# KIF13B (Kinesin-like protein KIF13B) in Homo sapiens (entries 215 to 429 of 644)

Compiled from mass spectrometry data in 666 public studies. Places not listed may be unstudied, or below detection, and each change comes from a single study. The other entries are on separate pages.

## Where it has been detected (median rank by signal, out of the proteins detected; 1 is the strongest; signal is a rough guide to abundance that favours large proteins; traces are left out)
- primary hepatocytes  no. 2300 of 5400 (2 studies, 2100 to 2400)
- HFFF-TERT fibroblasts (Homo sapiens with Vaccinia virus)  no. 2600 of 6900 (2 studies, 1900 to 3200)
- RPTEC/TERT1 cells  no. 1900 of 4000 (1 study)
- CD8+ T cells  no. 1400 of 2100 (1 study)
- hepatocyte-like cells  no. 1800 of 3300 (1 study)
- NCI-H1568 cells  no. 2600 of 7200 (1 study)
- liver metastasis  no. 2600 of 7000 (1 study)
- aortic endothelial cells  no. 2400 of 6100 (2 studies, 2200 to 2700)
- Caco-2 cells  no. 2400 of 6000 (4 studies, 1100 to 2600)
- peripheral blood AML blasts  no. 2300 of 5500 (1 study)
- trophoblast stem cells  no. 2100 of 4400 (1 study)
- melanoma  no. 2700 of 7300 (3 studies, 2600 to 3100)
- coronary artery endothelial cells  no. 2200 of 4800 (2 studies, 1700 to 2700)
- TT cells  no. 2800 of 8100 (1 study)
- Caco-2 cells (Homo sapiens with Severe acute respiratory syndrome coronavirus 2)  no. 2300 of 5200 (3 studies, 530 to 2500)
- KM12C cells  no. 2600 of 6800 (1 study)
- A549 cells (Homo sapiens with Influenza A virus)  no. 2700 of 7100 (4 studies, 2200 to 2900)
- hepatocytes  no. 2000 of 3800 (6 studies, 670 to 3000)
- KM12 cells  no. 2400 of 5500 (2 studies, 1900 to 2800)
- VCaP cells  no. 2500 of 6300 (2 studies, 2500 to 2600)
- exocrine pancreas parenchyma  no. 1600 of 2500 (1 study)
- jejunal mucosa  no. 2600 of 6400 (1 study)
- blastocyst  no. 2500 of 5800 (1 study)
- hepatic progenitor cells  no. 1900 of 3400 (1 study)
- dermal fibroblasts  no. 2700 of 7100 (2 studies, 2200 to 3200)
- Hs 578T cells  no. 2400 of 5600 (2 studies, 980 to 3900)
- SK-BR-3 cells  no. 2500 of 5700 (2 studies, 1400 to 3500)
- nasal epithelium ALI culture  no. 2100 of 4300 (1 study)
- SaOS-2 cells  no. 2700 of 7000 (1 study)
- SUIT-2 cells  no. 1600 of 2500 (1 study)
- nasal epithelium ALI culture (Homo sapiens with Severe acute respiratory syndrome coronavirus 2)  no. 2200 of 4300 (1 study)
- Huh7 cells (Homo sapiens with Severe acute respiratory syndrome coronavirus 2)  no. 2900 of 7600 (1 study)
- C3A cells  no. 1900 of 3400 (1 study)
- SH-SY5Y cells  no. 2900 of 7500 (12 studies, middle half 2000 to 3700)
- A549-ACE2 cells  no. 2600 of 6000 (2 studies, 1800 to 3300)
- KGN cells  no. 2300 of 4600 (2 studies, 2100 to 2400)
- gastric cancer cell lines  no. 2900 of 7500 (1 study)
- DKFZ-BT40 cells  no. 2500 of 5600 (1 study)
- bronchial epithelial cells  no. 2500 of 5500 (1 study)
- U251 cells  no. 2800 of 6600 (2 studies, 2500 to 3000)
- SK-MEL-28 cells  no. 3500 of 11000 (1 study)
- brain endothelial cells  no. 3100 of 8500 (1 study)
- dermal microvascular endothelial cells  no. 2800 of 6700 (2 studies, 880 to 4700)
- brain microvascular endothelial cells  no. 2400 of 5100 (4 studies, 2200 to 3400)
- liver endothelial cells  no. 3100 of 8400 (1 study)
- gingival crevicular fluid (Homo sapiens with microbial community)  no. 1700 of 2500 (1 study)
- urothelial tumoroids  no. 2100 of 3800 (1 study)
- TEX cells  no. 2800 of 6800 (1 study)
- anterior lens capsule  no. 2600 of 5500 (1 study)
- SEM cells  no. 3100 of 8100 (1 study)
- lung tumor  no. 2800 of 6600 (3 studies, 1600 to 2900)
- rectal cancer  no. 2200 of 4000 (1 study)
- SKM-1 cells  no. 2700 of 6000 (1 study)
- AMO-1 cells  no. 2500 of 5300 (1 study)
- GP2d cells  no. 2800 of 6200 (1 study)
- cancer-associated fibroblasts  no. 2900 of 6700 (2 studies, 2600 to 3200)
- skull  no. 2000 of 3300 (1 study)
- MNT-1 cells  no. 2700 of 5800 (2 studies, 1600 to 3700)
- iPSC-derived astrocytes  no. 2900 of 6900 (3 studies, 2400 to 3000)
- cholangiocytes  no. 3100 of 7500 (1 study)
- 92-1 cells  no. 1900 of 2900 (1 study)
- EGI-1 cells  no. 2700 of 5800 (1 study)
- prefrontal cortex  no. 3300 of 8500 (1 study)
- SW1463 cells  no. 3400 of 8600 (1 study)
- HEK293 Flp-In cells  no. 3300 of 8400 (1 study)
- skin  no. 2500 of 4700 (5 studies, 790 to 2800)
- IGROV1 cells  no. 2600 of 5200 (1 study)
- epidermis of skin equivalent  no. 2200 of 3700 (1 study)
- SU.86.86 cells  no. 3300 of 7900 (1 study)
- HaCaT cells  no. 3400 of 8400 (3 studies, 2100 to 3400)
- hepatocyte spheroids  no. 2200 of 3400 (2 studies, 2000 to 2300)
- occipital artery  no. 2400 of 4200 (1 study)
- craniopharyngioma  no. 2200 of 3600 (1 study)
- thyroid gland  no. 2400 of 4100 (2 studies, 2300 to 2500)
- HFFF2 cells  no. 3100 of 6700 (1 study)
- MM.1S cells  no. 2800 of 5600 (8 studies, middle half 2400 to 3400)
- RPE-1 cells  no. 2500 of 4600 (1 study)
- MOLT-4 cells  no. 2800 of 5600 (2 studies, 2000 to 3600)
- MD55A3 cells  no. 3300 of 7700 (1 study)
- paraganglioma  no. 2200 of 3500 (1 study)
- NIH:OVCAR-3 cells  no. 2600 of 4900 (1 study)
- peripheral blood leukemia cells  no. 2800 of 5500 (1 study)
- U-937 cells  no. 3100 of 6500 (2 studies, 2800 to 3400)
- jejunal enteroids  no. 3100 of 6700 (1 study)
- SNU-387 cells  no. 3000 of 6300 (2 studies, 1300 to 4700)
- diffuse intrinsic pontine glioma cells  no. 2400 of 3800 (1 study)
- gingival fibroblasts (Homo sapiens with Human alphaherpesvirus 1)  no. 2800 of 5200 (1 study)
- blood neutrophils  no. 2600 of 4500 (2 studies, 2500 to 2700)
- RC-K8 cells  no. 3400 of 7800 (1 study)
- PL-21 cells  no. 3000 of 5700 (1 study)
- ML-2 cells  no. 3000 of 5800 (1 study)
- HT-1080 cells  no. 3600 of 8500 (2 studies, 3300 to 3900)
- liver sinusoidal endothelial cells  no. 3200 of 6800 (1 study)
- heart left ventricle  no. 2900 of 5300 (2 studies, 1000 to 4700)
- HAP1 cells  no. 3400 of 7400 (6 studies, 1600 to 4400)
- skin tumor  no. 3200 of 6500 (1 study)
- SW620 cells  no. 3300 of 6800 (3 studies, 3200 to 3300)
- PC-3 cells  no. 3500 of 7500 (4 studies, 1400 to 5200)
- 293T cells (Homo sapiens with Severe acute respiratory syndrome coronavirus 2)  no. 3500 of 7600 (1 study)
- temporal artery  no. 2600 of 4200 (1 study)
- 293T cells  no. 3500 of 7600 (1 study)
- KYSE-270 cells  no. 3700 of 8300 (1 study)
- pericytes (Homo sapiens with Severe acute respiratory syndrome coronavirus 2)  no. 3300 of 6500 (1 study)
- TIG-3 cells  no. 3300 of 6700 (1 study)
- ME-1 cells  no. 3100 of 5800 (1 study)
- UT-7 cells  no. 3100 of 5900 (1 study)
- KG-1a cells  no. 3200 of 6000 (1 study)
- BT40 cells  no. 2800 of 4600 (1 study)
- pericytes  no. 3300 of 6500 (1 study)
- 22Rv1 cells  no. 3000 of 5400 (2 studies, 2100 to 4000)
- iPSC-derived myoblasts  no. 3100 of 5700 (1 study)
- urinary bladder  no. 2800 of 4600 (1 study)
- SK-MEL-2 cells  no. 3300 of 6600 (1 study)
- CD8+ CAR-T cells  no. 3300 of 6400 (1 study)
- Flp-In 293 cells  no. 3600 of 7700 (1 study)
- SK-MEL-147 cells  no. 3700 of 8000 (1 study)
- pericytes (Homo sapiens with Human immunodeficiency virus 1 with Severe acute respiratory syndrome coronavirus 2)  no. 3400 of 6500 (1 study)
- MCF7 cells  no. 3400 of 6600 (11 studies, middle half 1600 to 4100)
- MKL-1 cells (Homo sapiens with Merkel cell polyomavirus)  no. 2600 of 3900 (1 study)
- SNU-C5 cells (Homo sapiens with Escherichia coli)  no. 4000 of 9100 (1 study)
- Huh1 cells  no. 3200 of 5900 (2 studies, 1400 to 5000)
- SNU-C5 cells  no. 3800 of 8000 (1 study)
- HEK293T cells  no. 3700 of 7400 (12 studies, middle half 3400 to 3900)
- A549-ACE2 cells (Homo sapiens with Severe acute respiratory syndrome coronavirus 2)  no. 3200 of 5700 (3 studies, 1700 to 3400)
- skin fibroblasts  no. 2900 of 4500 (3 studies, 2400 to 5800)
- WaGa cells (Homo sapiens with Merkel cell polyomavirus)  no. 2800 of 4200 (1 study)
- ovarian tumor  no. 3700 of 7300 (3 studies, 1300 to 4300)
- H4 cells  no. 3100 of 5100 (1 study)
- HCT116 cells  no. 3500 of 6700 (12 studies, middle half 3300 to 4300)
- RKO cells  no. 3500 of 6500 (6 studies, 1100 to 3900)
- OCI-AML3 cells  no. 3300 of 6000 (1 study)
- embryonic stem cells  no. 3900 of 8100 (4 studies, 3100 to 5000)
- HEK293 cells  no. 3600 of 7100 (20 studies, middle half 2700 to 4500)
- lymphoma cell lines  no. 4100 of 9100 (1 study)
- stem cell-derived cerebral organoids  no. 3200 of 5600 (1 study)
- HEL92.1.7 cells  no. 3300 of 5800 (1 study)
- frontal cortex  no. 2800 of 4100 (1 study)
- cultured cancer cells  no. 3900 of 8300 (1 study)
- MDA-MB-415 cells  no. 2700 of 4000 (1 study)
- 1BR3-hTERT cells  no. 3700 of 7400 (1 study)
- SiHa cells (Homo sapiens with Human papillomavirus type 16)  no. 2700 of 3900 (1 study)
- HepAD38 cells  no. 2900 of 4400 (1 study)
- AC16 cells  no. 3500 of 6500 (2 studies, 3000 to 4000)
- Merkel cell carcinoma xenograft tumor (Homo sapiens with Mus musculus)  no. 4500 of 11000 (1 study)
- H441 cells  no. 3800 of 7700 (2 studies, 3300 to 4400)
- LX-2 cells  no. 3700 of 7300 (2 studies, 3000 to 4500)
- thoracic aorta  no. 3600 of 6800 (1 study)
- choroid plexus organoids  no. 3500 of 6300 (1 study)
- cancer cell lines  no. 3600 of 6600 (1 study)
- K562 cells  no. 3800 of 7500 (10 studies, middle half 2500 to 4000)
- THP-1 cells  no. 3400 of 6100 (8 studies, middle half 2200 to 4100)
- MFM223 and MDA-MB-231 cells  no. 3700 of 6900 (1 study)
- HMC3 cells  no. 4000 of 8100 (2 studies, 3100 to 4800)
- A375 cells  no. 3600 of 6500 (8 studies, middle half 3100 to 3800)
- synovial fibroblasts  no. 3400 of 6000 (1 study)
- bone marrow mesenchymal stromal cells  no. 3400 of 5800 (1 study)
- Jurkat cells  no. 3800 of 7500 (8 studies, middle half 2900 to 4100)
- Mono-Mac-6 cells  no. 3500 of 6000 (1 study)
- H9 embryonic stem cells  no. 3000 of 4600 (1 study)
- MelJuSo cells  no. 3600 of 6700 (1 study)
- heart  no. 3000 of 4400 (1 study)
- entorhinal cortex  no. 3100 of 4800 (1 study)
- microglia  no. 3800 of 7200 (1 study)
- T cells  no. 3200 of 5100 (1 study)
- Kasumi-1 cells  no. 3000 of 4500 (3 studies, 2800 to 3900)
- dermal lymphatic endothelial cells  no. 3100 of 4600 (1 study)
- SIG-M5 cells  no. 3500 of 5800 (1 study)
- PSN1 cells  no. 4300 of 8900 (1 study)
- SD-1 cells  no. 3400 of 5700 (1 study)
- A549-ACE2 cells (Homo sapiens with Severe acute respiratory syndrome-related coronavirus)  no. 3400 of 5700 (1 study)
- U2OS cells  no. 3900 of 7500 (8 studies, middle half 3600 to 4400)
- giant cell tumor of bone cells  no. 3800 of 7000 (1 study)
- PANC-1 cells  no. 4200 of 8600 (1 study)
- DU145 cells  no. 3600 of 6000 (1 study)
- astrocytes  no. 3400 of 5600 (1 study)
- MEG-01 cells  no. 3900 of 7300 (2 studies, 3500 to 4400)
- cerebral organoids  no. 3600 of 6100 (5 studies, 730 to 4600)
- aortic smooth muscle cells  no. 3400 of 5300 (1 study)
- MV4-11 cells  no. 4000 of 7400 (3 studies, 3900 to 4900)
- A549 cells (Homo sapiens with Human adenovirus C serotype 5)  no. 3500 of 5600 (1 study)
- glioblastoma cells  no. 4000 of 7200 (3 studies, 2300 to 4000)
- neutrophils  no. 3300 of 5000 (1 study)
- A431 cells  no. 4200 of 8000 (2 studies, 2800 to 5600)
- Flp-In T-REx 293 cells  no. 4300 of 8300 (1 study)
- astrocytes (Homo sapiens with Severe acute respiratory syndrome coronavirus 2)  no. 3500 of 5600 (1 study)
- MM6 cells  no. 3600 of 5900 (1 study)
- prostate cancer cells  no. 4300 of 8400 (2 studies, 4000 to 4700)
- OCI-AML5 cells  no. 3700 of 5900 (1 study)
- OCI-AML2 cells  no. 3700 of 6100 (1 study)
- JHOC-5 cells  no. 4000 of 6900 (2 studies, 2800 to 5100)
- bone marrow mesenchymal stem cells  no. 4000 of 7100 (1 study)
- EBC-1 cells  no. 4000 of 7100 (1 study)
- astrocytes (Homo sapiens with Human immunodeficiency virus 1 with Severe acute respiratory syndrome coronavirus 2)  no. 3700 of 5600 (1 study)
- SCaBER cells  no. 3600 of 5400 (1 study)
- AML cells  no. 3900 of 6300 (2 studies, 3300 to 4600)
- left atrium  no. 3600 of 5300 (1 study)
- SET-2 cells  no. 3900 of 5900 (1 study)
- proximal tubular epithelial cells  no. 4000 of 6400 (1 study)
- HMy2.C1R cells  no. 4400 of 7700 (1 study)
- iPSC-derived cardiomyocytes  no. 4700 of 8600 (2 studies, 3500 to 5900)
- A375R cells  no. 3900 of 5600 (1 study)
- SW480 cells  no. 4600 of 7900 (5 studies, 2000 to 5200)
- induced pluripotent stem cells  no. 4600 of 8000 (7 studies, 3000 to 5400)
- iPSC-derived cardiac cells  no. 4300 of 6800 (1 study)
- osteosarcoma cells  no. 4400 of 7100 (1 study)
- LS174T cells  no. 4100 of 6000 (1 study)
- osteoblasts  no. 4400 of 7100 (1 study)
- induced neurons  no. 4700 of 7800 (2 studies, 3900 to 5500)
- HUVEC-CS cells  no. 4100 of 5900 (1 study)
- Ewing sarcoma cells  no. 4600 of 7300 (1 study)
- medulloblastoma  no. 4900 of 8200 (1 study)
- fibroblasts  no. 4600 of 7300 (3 studies, 1600 to 4600)
- SK-N-BE(2) cells  no. 4500 of 6800 (2 studies, 4200 to 4800)
- medulloblastoma tumor  no. 4900 of 8300 (1 study)
- mobilized peripheral blood CD34+ cells  no. 5000 of 8300 (1 study)